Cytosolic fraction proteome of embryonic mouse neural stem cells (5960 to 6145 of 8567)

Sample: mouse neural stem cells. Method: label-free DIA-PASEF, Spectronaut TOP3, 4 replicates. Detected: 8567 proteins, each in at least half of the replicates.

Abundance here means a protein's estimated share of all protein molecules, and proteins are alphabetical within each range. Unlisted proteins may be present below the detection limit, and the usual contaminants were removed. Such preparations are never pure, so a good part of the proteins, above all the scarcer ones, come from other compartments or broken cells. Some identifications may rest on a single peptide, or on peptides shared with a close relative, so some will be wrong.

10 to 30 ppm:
Abcd2 (ATP-binding cassette sub-family D member 2) [Q61285]: annotated in: peroxisome; Abl2 (Tyrosine-protein kinase ABL2) [Q4JIM5]: annotated in: cytoplasm and cytoskeleton; Acsf3 (Malonate--CoA ligase ACSF3, mitochondrial) [Q3URE1]: annotated in: mitochondrion; Acsl4 (Long-chain-fatty-acid--CoA ligase 4) [Q9QUJ7]: annotated in: mitochondrion and peroxisome; Actl6b (Actin-like protein 6B) [Q99MR0]: annotated in: nucleus; Akr1b7 (Aldo-keto reductase family 1 member B7) [P21300]: annotated in: cytoplasm; Ammecr1 (Nuclear protein AMMECR1) [Q9JHT5]: annotated in: nucleus; Ank3 (Ankyrin-3) [G5E8K5]: annotated in: cytoplasm and cytoskeleton; Ankrd27 (Ankyrin repeat domain-containing protein 27) [Q3UMR0]: annotated in: early endosome and late endosome; Ankrd40 (Ankyrin repeat domain-containing protein 40) [Q5SUE8]; Arnt (Aryl hydrocarbon receptor nuclear translocator) [P53762]: annotated in: nucleus; Arsb (Arylsulfatase B) [P50429]: annotated in: lysosome and cell surface; Atcay (Caytaxin) [Q8BHE3]: annotated in: cell projection and axon; B4galt1 (Beta-1,4-galactosyltransferase 1) [P15535]: annotated in: Golgi and cell membrane; Bbx (HMG box transcription factor BBX) [Q8VBW5]: annotated in: nucleus; Becn1 (Beclin-1) [O88597]: annotated in: cytoplasm and Golgi; Brsk1 (Serine/threonine-protein kinase BRSK1) [Q5RJI5]: annotated in: cytoplasm and nucleus; Btbd1 (BTB/POZ domain-containing protein 1) [P58544]: annotated in: cytoplasm; Ccm2 (Cerebral cavernous malformations protein 2 homolog) [Q8K2Y9]: annotated in: cytoplasm; Cdan1 (Codanin-1) [Q8CC12]: annotated in: cytoplasm and nucleus; Cdk14 (Cyclin-dependent kinase 14) [O35495]: annotated in: cell membrane and cytoplasm; Cdk19 (Cyclin-dependent kinase 19) [Q8BWD8]: annotated in: cytoplasm and perinuclear region; Cdkn2d (Cyclin-dependent kinase 4 inhibitor D) [Q60773]: annotated in: nucleus and cytoplasm; Cep162 (Centrosomal protein of 162 kDa) [Q6ZQ06]: annotated in: cytoplasm and cytoskeleton; Fam135a (Protein FAM135A) [Q6NS59].
Fam221a (Protein FAM221A) [Q8C790]; Fat3 (Protocadherin Fat 3) [Q8BNA6]: annotated in: membrane; Fer (Tyrosine-protein kinase Fer) [P70451]: annotated in: cytoplasm and cytoskeleton; Fmnl1 (Formin-like protein 1) [Q9JL26]: annotated in: cytoplasm and cell membrane; Fyco1 (FYVE and coiled-coil domain-containing protein 1) [Q8VDC1]: annotated in: cytoplasmic vesicle and autophagosome; Gng12 (Guanine nucleotide-binding protein G(I)/G(S)/G(O) subunit gamma-12) [Q9DAS9]: annotated in: cell membrane; Hmox1 (Heme oxygenase 1) [P14901]: annotated in: endoplasmic reticulum; Hsdl2 (Hydroxysteroid dehydrogenase-like protein 2) [Q2TPA8]: annotated in: peroxisome and mitochondrion; Kif3c (Kinesin-like protein KIF3C) [O35066]: annotated in: cytoplasm and cytoskeleton; Lama5 (Laminin subunit alpha-5) [Q61001]: annotated in: secreted and extracellular space; Lgals7 (Galectin-7) [O54974]: annotated in: cytoplasm and nucleus; Limk1 (LIM domain kinase 1) [P53668]: annotated in: cytoplasm and nucleus; Lin37 (Protein lin-37 homolog) [Q9D8N6]; Lmo3 (LIM domain only protein 3) [Q8BZL8]; Lpgat1 (Acyl-CoA:lysophosphatidylglycerol acyltransferase 1) [Q91YX5]: annotated in: endoplasmic reticulum; Lrrc1 (Leucine-rich repeat-containing protein 1) [Q80VQ1]: annotated in: cytoplasm and membrane; Med15 (Mediator of RNA polymerase II transcription subunit 15) [Q924H2]: annotated in: cytoplasm and nucleus; Med9 (Mediator of RNA polymerase II transcription subunit 9) [Q8VCS6]: annotated in: nucleus; Mgat2 (Alpha-1,6-mannosyl-glycoprotein 2-beta-N-acetylglucosaminyltransferase) [Q921V5]: annotated in: Golgi; Mmgt1 (ER membrane protein complex subunit 5) [Q8K273]: annotated in: endoplasmic reticulum and Golgi; Mrpl35 (Large ribosomal subunit protein bL35m) [Q9CQL6]: annotated in: mitochondrion; Mtmr4 (Phosphatidylinositol-3,5-bisphosphate 3-phosphatase MTMR4) [Q91XS1]: annotated in: early endosome membrane and recycling endosome membrane; Mturn (Maturin) [Q8CGA4]: annotated in: cytoplasm; Nr2c2ap (Nuclear receptor 2C2-associated protein) [Q3TV70]: annotated in: nucleus; Odr4 (Protein odr-4 homolog) [Q4PJX1]: annotated in: membrane.
Pdlim7 (PDZ and LIM domain protein 7) [Q3TJD7]: annotated in: cytoplasm and cytoskeleton; Phf14 (PHD finger protein 14) [Q9D4H9]: annotated in: nucleus and chromosome; Phka1 (Phosphorylase b kinase regulatory subunit alpha, skeletal muscle isoform) [P18826]: annotated in: cell membrane; Pinx1 (PIN2/TERF1-interacting telomerase inhibitor 1) [Q9CZX5]: annotated in: nucleus and nucleolus; Plekhg5 (Pleckstrin homology domain-containing family G member 5) [Q66T02]: annotated in: cytoplasm and perinuclear region; Plscr1 (Phospholipid scramblase 1) [Q9JJ00]: annotated in: cell membrane and nucleus; Ptgr3 (Prostaglandin reductase-3) [Q8BGC4]: annotated in: peroxisome; Rmi1 (RecQ-mediated genome instability protein 1) [Q9D4G9]: annotated in: nucleus; Rnd2 (Rho-related GTP-binding protein RhoN) [Q9QYM5]: annotated in: cytoplasmic vesicle and secretory vesicle; Rnf10 (E3 ubiquitin-protein ligase RNF10) [Q3UIW5]: annotated in: cytoplasm and nucleus; Samd1 (Sterile alpha motif domain-containing protein 1) [D3YXK1]: annotated in: nucleus and chromosome; Slc35f6 (Solute carrier family 35 member F6) [Q8VE96]: annotated in: mitochondrion and lysosome; Slc38a10 (Solute carrier family 38 member 10) [Q5I012]: annotated in: membrane; Slc43a1 (Large neutral amino acids transporter small subunit 3) [Q8BSM7]: annotated in: cell membrane and apical cell membrane; Smpd4 (Sphingomyelin phosphodiesterase 4) [Q6ZPR5]: annotated in: endoplasmic reticulum and Golgi; Snap91 (Clathrin coat assembly protein AP180) [Q61548]: annotated in: cell membrane and membrane; Snx10 (Sorting nexin-10) [Q9CWT3]: annotated in: cytoplasm and endosome membrane; Stx17 (Syntaxin-17) [Q9D0I4]: annotated in: endoplasmic reticulum and smooth endoplasmic reticulum membrane; Stxbp3 (Syntaxin-binding protein 3) [Q60770]: annotated in: cytoplasm and cytosol; Sv2a (Synaptic vesicle glycoprotein 2A) [Q9JIS5]: annotated in: presynapse and cytoplasmic vesicle; Taf11 (Transcription initiation factor TFIID subunit 11) [Q99JX1]: annotated in: nucleus; Taf1d (TATA box-binding protein-associated factor RNA polymerase I subunit D) [Q9D4V4]: annotated in: nucleus; Tbc1d8b (TBC1 domain family member 8B) [A3KGB4]: annotated in: cytoplasm and cytosol; Tbl2 (Transducin beta-like protein 2) [Q9R099]; Thoc7 (THO complex subunit 7 homolog) [Q7TMY4]: annotated in: cytoplasm and nucleus.
Timm8a1 (Mitochondrial import inner membrane translocase subunit Tim8 A) [Q9WVA2]: annotated in: mitochondrion; Tspan13 (Tetraspanin-13) [Q9D8C2]: annotated in: membrane; Tspan7 (Tetraspanin-7) [Q62283]: annotated in: membrane; Tspyl5 (Testis-specific Y-encoded-like protein 5) [Q69ZB3]; Tusc1 (Tumor suppressor candidate gene 1 protein homolog) [Q673H1]; Tyk2 (Non-receptor tyrosine-protein kinase TYK2) [Q9R117]; Usp21 (Ubiquitin carboxyl-terminal hydrolase 21) [Q9QZL6]: annotated in: cytoplasm and nucleus; Vars2 (Valine--tRNA ligase, mitochondrial) [Q3U2A8]: annotated in: mitochondrion; Vps37c (Vacuolar protein sorting-associated protein 37C) [Q8R105]: annotated in: late endosome membrane; Wipi2 (WD repeat domain phosphoinositide-interacting protein 2) [Q80W47]: annotated in: preautophagosomal structure membrane; Zmiz2 (Zinc finger MIZ domain-containing protein 2) [Q8CIE2]: annotated in: nucleus; Zscan12 (Zinc finger and SCAN domain-containing protein 12) [Q9Z1D7]: annotated in: nucleus.

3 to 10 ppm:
Acd (Adrenocortical dysplasia protein) [Q5EE38]: annotated in: nucleus and chromosome; Adprm (Manganese-dependent ADP-ribose/CDP-alcohol diphosphatase) [Q99KS6]; Alg5 (Dolichyl-phosphate beta-glucosyltransferase) [Q9DB25]: annotated in: endoplasmic reticulum; Arid2 (AT-rich interactive domain-containing protein 2) [E9Q7E2]: annotated in: nucleus; Armcx2 (Armadillo repeat-containing X-linked protein 2) [Q6A058]: annotated in: mitochondrion; Atg13 (Autophagy-related protein 13) [Q91YI1]: annotated in: cytoplasm and cytosol; Azi2 (5-azacytidine-induced protein 2) [Q9QYP6]: annotated in: cytoplasm; Boc (Brother of CDO) [Q6AZB0]: annotated in: membrane; Btbd8 (BTB/POZ domain-containing protein 8) [D3YUB6]: annotated in: cell projection and axon; Cdk10 (Cyclin-dependent kinase 10) [Q3UMM4]: annotated in: cytoplasm and cytoskeleton; Cdk8 (Cyclin-dependent kinase 8) [Q8R3L8]: annotated in: nucleus; Cdkn3 (Cyclin-dependent kinase inhibitor 3) [Q810P3]: annotated in: cytoplasm and perinuclear region; Cds2 (Phosphatidate cytidylyltransferase 2) [Q99L43]: annotated in: endoplasmic reticulum; Cenpx (Centromere protein X) [Q8C4X1]: annotated in: nucleus and chromosome; Cep135 (Centrosomal protein of 135 kDa) [Q6P5D4]: annotated in: cytoplasm and cytoskeleton; Cep20 (Centrosomal protein 20) [Q9CZS3]: annotated in: cytoplasm and cytoskeleton; Chn2 (Beta-chimaerin) [Q80XD1]: annotated in: membrane; Cinp (Cyclin-dependent kinase 2-interacting protein) [Q9D0V8]: annotated in: nucleus; Clcn3 (H(+)/Cl(-) exchange transporter 3) [P51791]: annotated in: cytoplasmic vesicle and secretory vesicle membrane; Clmn (Calmin) [Q8C5W0]: annotated in: membrane and cytoplasm; Crcp (DNA-directed RNA polymerase III subunit RPC9) [O35427]: annotated in: nucleus and cell membrane; Cutc (Copper homeostasis protein cutC homolog) [Q9D8X1]: annotated in: cytoplasm and nucleus; Dcaf10 (DDB1- and CUL4-associated factor 10) [A2AKB9]; Ddx25 (ATP-dependent RNA helicase DDX25) [Q9QY15]: annotated in: cytoplasm and nucleus; Def6 (Differentially expressed in FDCP 6) [Q8C2K1]: annotated in: cytoplasm and cell membrane; Diaph3 (Protein diaphanous homolog 3) [Q9Z207]: annotated in: cytoplasm and nucleus.
Dnajc3 (DnaJ homolog subfamily C member 3) [Q91YW3]: annotated in: endoplasmic reticulum; Dusp14 (Dual specificity protein phosphatase 14) [Q9JLY7]; Eaf1 (ELL-associated factor 1) [Q9D4C5]: annotated in: nucleus and cajal body; Eid2 (EP300-interacting inhibitor of differentiation 2) [Q6X7S9]: annotated in: nucleus; Elovl5 (Very long chain fatty acid elongase 5) [Q8BHI7]: annotated in: endoplasmic reticulum and cell projection; Ess2 (Splicing factor ESS-2 homolog) [O70279]: annotated in: nucleus; Fgf17 (Fibroblast growth factor 17) [P63075]: annotated in: secreted; Fhip2b (FHF complex subunit HOOK-interacting protein 2B) [Q80YR2]; Frmd4b (FERM domain-containing protein 4B) [Q920B0]: annotated in: cytoplasm and cytoskeleton; Ggh (Gamma-glutamyl hydrolase) [Q9Z0L8]: annotated in: secreted and extracellular space; Gorasp1 (Golgi reassembly-stacking protein 1) [Q91X51]: annotated in: Golgi; Grpel2 (GrpE protein homolog 2, mitochondrial) [O88396]: annotated in: mitochondrion; Gulp1 (PTB domain-containing engulfment adapter protein 1) [Q8K2A1]: annotated in: cytoplasm; Hap1 (Huntingtin-associated protein 1) [O35668]: annotated in: cytoplasm and presynapse; Hemgn (Hemogen) [Q9ERZ0]: annotated in: nucleus; Hmg20a (High mobility group protein 20A) [Q9DC33]: annotated in: nucleus; Hook2 (Protein Hook homolog 2) [Q7TMK6]: annotated in: cytoplasm and cytoskeleton; Hps1 (BLOC-3 complex member HPS1) [O08983]; Ifnar2 (Interferon alpha/beta receptor 2) [O35664]: annotated in: cell membrane and secreted; Jade3 (Protein Jade-3) [Q6IE82]; Kif26a (Kinesin-like protein KIF26A) [Q52KG5]: annotated in: cytoplasm and cytoskeleton; Klhl13 (Kelch-like protein 13) [Q80TF4]; Klhl7 (Kelch-like protein 7) [Q8BUL5]: annotated in: nucleus and cytoplasm; Lrrc45 (Leucine-rich repeat-containing protein 45) [Q8CIM1]: annotated in: cytoplasm and cytoskeleton; Mcm9 (DNA helicase MCM9) [Q2KHI9]: annotated in: nucleus and chromosome; Mis18bp1 (Mis18-binding protein 1) [Q80WQ8]: annotated in: nucleus and chromosome.
Mrpl23 (Large ribosomal subunit protein uL23m) [O35972]: annotated in: mitochondrion; Mrpl50 (Large ribosomal subunit protein mL50) [Q8VDT9]: annotated in: mitochondrion; Mtmr10 (Myotubularin-related protein 10) [Q7TPM9]; Mtpap (Poly(A) RNA polymerase, mitochondrial) [Q9D0D3]: annotated in: cytoplasm and mitochondrion; Mylk (Myosin light chain kinase, smooth muscle) [Q6PDN3]: annotated in: cytoplasm and cell projection; Nenf (Neudesin) [Q9CQ45]: annotated in: secreted and extracellular space; Nudt12 (NAD-capped RNA hydrolase NUDT12) [Q9DCN1]: annotated in: cytoplasm and peroxisome; Per1 (Period circadian protein homolog 1) [O35973]: annotated in: nucleus and cytoplasm; Pigu (GPI-anchor transamidase component PIGU) [Q8K358]: annotated in: endoplasmic reticulum; Ppm1d (Protein phosphatase 1D) [Q9QZ67]: annotated in: nucleus and cytoplasm; Prkca (Protein kinase C alpha type) [P20444]: annotated in: cytoplasm and cell membrane; Pwwp3b (PWWP domain-containing DNA repair factor 3B) [Q4VA55]; Q9D2X8 (Uncharacterized protein C8orf76 homolog); Q9D7E4 (UPF0449 protein C19orf25 homolog); Rab22a (Ras-related protein Rab-22A) [P35285]: annotated in: endosome membrane and cell membrane; Rab3c (Ras-related protein Rab-3C) [P62823]: annotated in: cell membrane; Ralgapa2 (Ral GTPase-activating protein subunit alpha-2) [A3KGS3]: annotated in: cytoplasm; Rap2a (Ras-related protein Rap-2a) [Q80ZJ1]: annotated in: midbody and cell projection; Rcc1l (RCC1-like G exchanging factor-like protein) [Q9CYF5]: annotated in: mitochondrion; Rfx1 (MHC class II regulatory factor RFX1) [P48377]: annotated in: nucleus; Riox1 (Ribosomal oxygenase 1) [Q9JJF3]: annotated in: nucleus and nucleolus; Rlim (E3 ubiquitin-protein ligase RLIM) [Q9WTV7]: annotated in: nucleus; Rnf34 (E3 ubiquitin-protein ligase RNF34) [Q99KR6]: annotated in: cell membrane and endomembrane system; Rpgrip1l (Protein fantom) [Q8CG73]: annotated in: cytoplasm and cytoskeleton; Rragc (Ras-related GTP-binding protein C) [Q99K70]: annotated in: cytoplasm and nucleus; S100a13 (Protein S100-A13) [P97352]: annotated in: cytoplasm and secreted.
Sdhaf1 (Succinate dehydrogenase assembly factor 1, mitochondrial) [Q3U276]: annotated in: mitochondrion; Sh3bgrl2 (SH3 domain-binding glutamic acid-rich-like protein 2) [Q8BG73]: annotated in: nucleus; Slc25a15 (Mitochondrial ornithine transporter 1) [Q9WVD5]: annotated in: mitochondrion; Smpd2 (Sphingomyelin phosphodiesterase 2) [O70572]: annotated in: cell membrane; Snrnp48 (U11/U12 small nuclear ribonucleoprotein 48 kDa protein) [Q9D361]: annotated in: nucleus; Tbc1d9 (TBC1 domain family member 9) [Q3UYK3]; Tfpi (Tissue factor pathway inhibitor) [O54819]: annotated in: secreted; Tmem245 (Transmembrane protein 245) [B1AZA5]: annotated in: membrane; Tmem65 (Transmembrane protein 65) [Q4VAE3]: annotated in: cell membrane and mitochondrion; Trim25 (E3 ubiquitin/ISG15 ligase TRIM25) [Q61510]: annotated in: cytoplasm and stress granule; Tstd2 (Thiosulfate sulfurtransferase/rhodanese-like domain-containing protein 2) [Q3U269]; Ttc39c (Tetratricopeptide repeat protein 39C) [Q8VE09]; Ulk3 (Serine/threonine-protein kinase ULK3) [Q3U3Q1]: annotated in: cytoplasm; Uqcc2 (Ubiquinol-cytochrome c reductase complex assembly factor 2) [Q9CQY6]: annotated in: mitochondrion; Usp22 (Ubiquitin carboxyl-terminal hydrolase 22) [Q5DU02]: annotated in: nucleus and cytoplasm; Vkorc1l1 (Vitamin K epoxide reductase complex subunit 1-like protein 1) [Q6TEK5]: annotated in: endoplasmic reticulum; Vmp1 (Vacuole membrane protein 1) [Q99KU0]: annotated in: endoplasmic reticulum and cell membrane; Yaf2 (YY1-associated factor 2) [Q99LW6]: annotated in: nucleus; Ybx2 (Y-box-binding protein 2) [Q9Z2C8]: annotated in: cytoplasm and nucleus; Zfp60 (Zinc finger protein 60) [P16374]: annotated in: nucleus; Znf787 (Zinc finger protein 787) [Q8BIF9]: annotated in: nucleus.